# Protein content of hippocampus from vehicle-treated non-transgenic female mice [1-219 of 1095]

Hippocampi were taken from non-transgenic female mice from the rTg4510 tau model colony. The mice received vehicle by oral gavage for about a month, starting at four months of age, and served as controls in a study of the kinase inhibitor GSK2606414. Proteins were digested, and the peptides were labelled with isobaric TMT tags, fractionated and quantified by LC-MS/MS.

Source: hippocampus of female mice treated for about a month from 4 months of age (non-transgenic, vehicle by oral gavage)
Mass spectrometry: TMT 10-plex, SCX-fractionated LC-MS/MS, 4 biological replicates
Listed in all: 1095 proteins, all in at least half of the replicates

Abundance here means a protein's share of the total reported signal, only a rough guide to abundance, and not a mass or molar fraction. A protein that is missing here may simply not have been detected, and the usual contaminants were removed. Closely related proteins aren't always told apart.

ATP synthase F(1) complex catalytic subunit beta, mitochondrial (Atp5f1b): 48000 ppm; Actin, cytoplasmic 1 (Actb): 40000 ppm; Glial fibrillary acidic protein (Gfap): 25000 ppm; 14-3-3 protein zeta/delta (Ywhaz): 21000 ppm; Heat shock cognate 71 kDa protein (Hspa8): 20000 ppm; Peptidyl-prolyl cis-trans isomerase A (Ppia): 19000 ppm; Creatine kinase B-type (Ckb): 17000 ppm; Synaptosomal-associated protein 25 (Snap25): 16000 ppm; Alpha-synuclein (Snca): 16000 ppm; Dihydropyrimidinase-related protein 2 (Dpysl2): 16000 ppm; Alpha-enolase (Eno1): 13000 ppm; 10 kDa heat shock protein, mitochondrial (Hspe1): 11000 ppm; Tropomyosin alpha-1 chain (Tpm1): 11000 ppm; Endophilin-A1 (Sh3gl2): 10000 ppm; Brain acid soluble protein 1 (Basp1): 9300 ppm; Protein kinase C and casein kinase substrate in neurons protein 1 (Pacsin1): 9200 ppm; Triosephosphate isomerase (Tpi1): 9200 ppm; ATP synthase peripheral stalk subunit d, mitochondrial (Atp5pd): 9000 ppm; Spectrin alpha chain, non-erythrocytic 1 (Spna2): 9000 ppm; Fructose-bisphosphate aldolase (Aldoa): 9000 ppm; Gamma-enolase (Eno2): 8600 ppm.
Alpha-internexin (Ina): 8500 ppm; ATP synthase F(1) complex subunit alpha, mitochondrial (Atp5f1a): 8300 ppm; Phosphatidylethanolamine-binding protein 1 (Pebp1): 7700 ppm; V-type proton ATPase subunit E 1 (Atp6v1e1): 7600 ppm; Peroxiredoxin-2 (Prdx2): 7600 ppm; 60 kDa heat shock protein, mitochondrial (Hspd1): 7200 ppm; Glyceraldehyde-3-phosphate dehydrogenase (Gapdh): 6900 ppm; Amphiphysin (Amph): 6500 ppm; Complexin-2 (Cplx2): 6300 ppm; Cytochrome b-c1 complex subunit 7 (Uqcrb): 6300 ppm; Tropomyosin alpha-3 chain (Tpm3): 6200 ppm; Clathrin light chain A (Clta): 6100 ppm; Malate dehydrogenase, mitochondrial (Mdh2): 6000 ppm; 14-3-3 protein epsilon (Ywhae): 6000 ppm; Ubiquitin carboxyl-terminal hydrolase isozyme L1 (Uchl1): 5600 ppm; Cofilin-1 (Cfl1): 5500 ppm; ATP synthase F(1) complex subunit delta, mitochondrial (Atp5f1d): 5300 ppm; Protein disulfide-isomerase A3 (Pdia3): 5200 ppm; Tubulin alpha chain (Tuba4a): 5000 ppm; Tubulin beta-2A chain (Tubb2a): 5000 ppm; Beta-synuclein (Sncb): 4900 ppm.
Phosphoglycerate kinase 1 (Pgk1): 4900 ppm; Heterogeneous nuclear ribonucleoproteins A2/B1 (Hnrnpa2b1): 4900 ppm; Phosphoglycerate mutase 1 (Pgam1): 4800 ppm; Stathmin (Stmn1): 4800 ppm; ATPase inhibitory factor 1 (Atpif1): 4800 ppm; Endoplasmic reticulum chaperone BiP (Hspa5): 4700 ppm; Cytochrome c oxidase subunit 4 isoform 1, mitochondrial (Cox4i1): 4700 ppm; Annexin A5 (Anxa5): 4500 ppm; Malate dehydrogenase, cytoplasmic (Mdh1): 4200 ppm; 14-3-3 protein gamma (Ywhag): 4100 ppm; Stress-70 protein, mitochondrial (Hspa9): 4000 ppm; Eukaryotic translation initiation factor 4B (Eif4b): 4000 ppm; Peroxiredoxin-6 (Prdx6): 4000 ppm; Parkinson disease protein 7 homolog (Park7): 3800 ppm; Microtubule-associated protein 2 (Map2): 3700 ppm; Peroxiredoxin-1 (Prdx1): 3600 ppm; Syntaxin-1B (Stx1b): 3600 ppm; Non-selective voltage-gated ion channel VDAC1 (Vdac1): 3500 ppm; 14-3-3 protein beta/alpha (Ywhab): 3400 ppm; Stress-induced-phosphoprotein 1 (Stip1): 3400 ppm; Cytochrome c, somatic (Cycs): 3300 ppm.
Adenylate kinase isoenzyme 1 (Ak1): 3300 ppm; Nucleoside diphosphate kinase (Gm20390): 3300 ppm; Peroxiredoxin-5, mitochondrial (Prdx5): 3300 ppm; Tubulin polymerization-promoting protein (Tppp): 3300 ppm; Clathrin light chain B (Cltb): 3300 ppm; Thy-1 membrane glycoprotein (Thy1): 3100 ppm; Superoxide dismutase [Cu-Zn] (Sod1): 3100 ppm; Myc box-dependent-interacting protein 1 (Bin1): 3000 ppm; Src substrate cortactin (Cttn): 3000 ppm; Lactoylglutathione lyase (Glo1): 3000 ppm; V-type proton ATPase catalytic subunit A (Atp6v1a): 3000 ppm; Tubulin alpha-1A chain (Tuba1a): 2900 ppm; Glutathione S-transferase A4 (Gsta4): 2900 ppm; Tropomodulin-2 (Tmod2): 2900 ppm; Apolipoprotein E (Apoe): 2800 ppm; Synapsin-1 (Syn1): 2800 ppm; Neurofilament light polypeptide (Nefl): 2800 ppm; Heterogeneous nuclear ribonucleoprotein K (Hnrnpk): 2700 ppm; V-type proton ATPase subunit B, brain isoform (Atp6v1b2): 2700 ppm; Paralemmin-1 (Palm): 2700 ppm; Microtubule-associated protein (Mapt): 2600 ppm.
Neuromodulin (Gap43): 2500 ppm; Creatine kinase U-type, mitochondrial (Ckmt1): 2500 ppm; Isocitrate dehydrogenase (Idh3a): 2500 ppm; Dynactin subunit 2 (Dctn2): 2400 ppm; Gamma-soluble NSF attachment protein (Napg): 2300 ppm; Neurofilament medium polypeptide (Nefm): 2300 ppm; Transcription elongation factor A protein-like 5 (Tceal5): 2300 ppm; Microtubule-associated protein 1A (Map1a): 2300 ppm; Translationally-controlled tumor protein (Tpt1): 2300 ppm; G protein-regulated inducer of neurite outgrowth 1 (Gprin1): 2300 ppm; Rho GDP-dissociation inhibitor 1 (Arhgdia): 2200 ppm; Dynamin-1 (Dnm1): 2200 ppm; Membrane-associated progesterone receptor component 1 (Pgrmc1): 2200 ppm; Glutathione S-transferase Mu 1 (Gstm1): 2200 ppm; Calmodulin-2 (Calm2): 2100 ppm; Histone H2B type 2-B (H2bc18): 2100 ppm; Vimentin (Vim): 2100 ppm; Pyruvate kinase PKM (Pkm): 2100 ppm; Sodium/potassium-transporting ATPase subunit beta-1 (Atp1b1): 2100 ppm; NADH dehydrogenase [ubiquinone] iron-sulfur protein 3, mitochondrial (Ndufs3): 2100 ppm; ERC protein 2 (Erc2): 2000 ppm.
Cytochrome b-c1 complex subunit 2, mitochondrial (Uqcrc2): 2000 ppm; Fructose-bisphosphate aldolase C (Aldoc): 2000 ppm; Cytochrome b-c1 complex subunit 6, mitochondrial (Uqcrh): 1900 ppm; Ketimine reductase mu-crystallin (Crym): 1900 ppm; Citrate synthase, mitochondrial (Cs): 1800 ppm; MICOS complex subunit Mic60 (Immt): 1800 ppm; EF-hand domain-containing protein D2 (Efhd2): 1800 ppm; 14-3-3 protein eta (Ywhah): 1800 ppm; Myosin regulatory light chain 12B (Myl12b): 1800 ppm; Coactosin-like protein (Cotl1): 1700 ppm; NADH dehydrogenase [ubiquinone] flavoprotein 2, mitochondrial (Ndufv2): 1700 ppm; Glutamine synthetase (Glul): 1600 ppm; Beta-soluble NSF attachment protein (Napb): 1600 ppm; Prohibitin 1 (Phb1): 1600 ppm; NSFL1 cofactor p47 (Nsfl1c): 1600 ppm; Myelin basic protein (Mbp): 1500 ppm; Ras-related protein Rab-11B (Rab11b): 1500 ppm; Glyoxalase domain-containing protein 4 (Glod4): 1500 ppm; Cytochrome b-c1 complex subunit Rieske, mitochondrial (Uqcrfs1): 1500 ppm; Hsc70-interacting protein (St13): 1500 ppm; Peptidyl-prolyl cis-trans isomerase FKBP1A (Fkbp1a): 1500 ppm.
Calcium/calmodulin-dependent protein kinase type II subunit alpha (Camk2a): 1500 ppm; Small ribosomal subunit protein uS2 (Rpsa): 1500 ppm; Large ribosomal subunit protein P2 (Rplp2): 1500 ppm; Ubiquitin-conjugating enzyme E2 N (Ube2n): 1500 ppm; Na(+)/H(+) exchange regulatory cofactor NHE-RF1 (Nherf1): 1500 ppm; Eukaryotic translation initiation factor 4H (Eif4h): 1400 ppm; Transcriptional activator protein Pur-alpha (Pura): 1400 ppm; Ras-related protein Rab-10 (Rab10): 1400 ppm; Endophilin-B2 (Sh3glb2): 1400 ppm; Adaptin ear-binding coat-associated protein 1 (Necap1): 1400 ppm; Crmp1 protein (Crmp1): 1400 ppm; Myosin light polypeptide 6 (Myl6): 1300 ppm; Ferritin heavy chain (Fth1): 1300 ppm; Protein phosphatase 3 catalytic subunit alpha (Ppp3ca): 1300 ppm; Neurogranin (Nrgn): 1300 ppm; Dihydrolipoyllysine-residue acetyltransferase component of pyruvate dehydrogenase complex, mitochondrial (Dlat): 1300 ppm; Prohibitin-2 (Phb2): 1300 ppm; Myelin proteolipid protein (Plp1): 1300 ppm; F-actin-capping protein subunit alpha-2 (Capza2): 1300 ppm; Protein phosphatase 1 regulatory subunit 7 (Ppp1r7): 1300 ppm; L-lactate dehydrogenase B chain (Ldhb): 1300 ppm.
Cell cycle exit and neuronal differentiation protein 1 (Cend1): 1300 ppm; Actin-related protein 2/3 complex subunit 5 (Arpc5): 1300 ppm; 14-3-3 protein theta (Ywhaq): 1200 ppm; Complexin-1 (Cplx1): 1200 ppm; Dematin (Dmtn): 1200 ppm; Protein NDRG2 (Ndrg2): 1200 ppm; Homer protein homolog 1 (Homer1): 1200 ppm; Elongation factor 1-beta (Eef1b): 1200 ppm; MICOS complex subunit Mic19 (Chchd3): 1200 ppm; ProSAAS (Pcsk1n): 1200 ppm; Cytochrome c oxidase subunit 5A, mitochondrial (Cox5a): 1200 ppm; Serine/arginine-rich-splicing factor 1 (Srsf1): 1200 ppm; Prelamin-A/C (Lmna): 1100 ppm; Protein CDV3 (Cdv3): 1100 ppm; Inorganic pyrophosphatase (Ppa1): 1100 ppm; Lamin-B2 (Lmnb2): 1100 ppm; ATP synthase peripheral stalk subunit b, mitochondrial (Atp5pb): 1100 ppm; Spectrin beta chain, non-erythrocytic 1 (Sptbn1): 1100 ppm; PC4 and SFRS1-interacting protein (Psip1): 1100 ppm; Guanine nucleotide-binding protein G(o) subunit alpha (Gnao1): 1100 ppm; Serine/arginine-rich splicing factor 3 (Srsf3): 1100 ppm.
Abl interactor 1 (Abi1): 1100 ppm; RNA-binding protein FUS (Fus): 1100 ppm; Fumarate hydratase, mitochondrial (Fh): 1100 ppm; Dihydrolipoyl dehydrogenase, mitochondrial (Dld): 1000 ppm; Dihydrolipoyllysine-residue succinyltransferase component of 2-oxoglutarate dehydrogenase complex, mitochondrial (Dlst): 1000 ppm; Pyruvate dehydrogenase E1 component subunit beta, mitochondrial (Pdhb): 1000 ppm; SH3 domain-binding glutamic acid-rich-like protein 3 (Sh3bgrl3): 1000 ppm; Actin, alpha cardiac muscle 1 (Actc1): 990 ppm; NADH dehydrogenase [ubiquinone] iron-sulfur protein 6, mitochondrial (Ndufs6): 980 ppm; Heat shock protein HSP 90-beta (Hsp90ab1): 980 ppm; NADH dehydrogenase [ubiquinone] 1 beta subcomplex subunit 8, mitochondrial (Ndufb8): 960 ppm; Heme-binding protein 1 (Hebp1): 960 ppm; Guanine nucleotide-binding protein G(I)/G(S)/G(T) subunit beta-1 (Gnb1): 960 ppm; Uncharacterized protein C1orf198 homolog (2310022B05Rik): 950 ppm; Cytochrome c1, heme protein, mitochondrial (Cyc1): 940 ppm; ATP synthase subunit gamma (Atp5c1): 940 ppm; Mitogen-activated protein kinase 1 (Mapk1): 930 ppm; UMP-CMP kinase (Cmpk1): 930 ppm; LIM and SH3 domain protein 1 (Lasp1): 930 ppm; Sodium/potassium-transporting ATPase subunit alpha (Atp1a3): 930 ppm; NADH dehydrogenase [ubiquinone] 1 beta subcomplex subunit 10 (Ndufb10): 930 ppm.
Drebrin (Dbn1): 920 ppm; Growth factor receptor-bound protein 2 (Grb2): 920 ppm; Vesicle-associated membrane protein 2 (Vamp2): 910 ppm; Glutamine amidotransferase-like class 1 domain-containing protein 3, mitochondrial (Gatd3): 910 ppm; Cystatin-C (Cst3): 910 ppm; 2-iminobutanoate/2-iminopropanoate deaminase (Rida): 900 ppm; Elongation factor Tu, mitochondrial (Tufm): 890 ppm; 2',3'-cyclic-nucleotide 3'-phosphodiesterase (Cnp): 890 ppm; Calmodulin regulator protein PCP4 (Pcp4): 880 ppm; Thioredoxin-dependent peroxide reductase, mitochondrial (Prdx3): 880 ppm; Transgelin-3 (Tagln3): 880 ppm; Small glutamine-rich tetratricopeptide repeat-containing protein alpha (Sgta): 870 ppm; Histone H2A type 2-C (H2ac20): 860 ppm; Eukaryotic translation initiation factor 5A (Eif5a): 860 ppm; Microtubule-associated protein RP/EB family member 1 (Mapre1): 840 ppm; Heterogeneous nuclear ribonucleoprotein A1 (Hnrnpa1): 830 ppm; Cytochrome b-c1 complex subunit 1, mitochondrial (Uqcrc1): 820 ppm; Neuron-specific calcium-binding protein hippocalcin (Hpca): 820 ppm; Pyruvate dehydrogenase protein X component, mitochondrial (Pdhx): 820 ppm; Elongin-B (Elob): 820 ppm; V-type proton ATPase subunit F (Atp6v1f): 820 ppm.
Electron transfer flavoprotein subunit beta (Etfb): 810 ppm; Platelet-activating factor acetylhydrolase IB subunit beta (Pafah1b2): 800 ppm; Aspartate aminotransferase, cytoplasmic (Got1): 790 ppm; Proline-rich transmembrane protein 2 (Prrt2): 790 ppm; Pyruvate dehydrogenase E1 component subunit alpha, somatic form, mitochondrial (Pdha1): 780 ppm; Epsin-1 (Epn1): 770 ppm; Cytochrome c oxidase subunit 5B, mitochondrial (Cox5b): 770 ppm; Succinate--CoA ligase [ADP-forming] subunit beta, mitochondrial (Sucla2): 770 ppm; Synaptophysin (Syp): 770 ppm.

Values are each protein's share of the total measured signal, not absolute amounts. Energy metabolism and neuronal proteins dominate the top of the list. These include ATP synthase subunits, glycolytic enzymes such as enolase, aldolase and triosephosphate isomerase, and synaptic proteins like SNAP-25, alpha-synuclein and complexin-2. The astrocyte filament GFAP is also among the most abundant proteins, in keeping with the glial content of the hippocampus.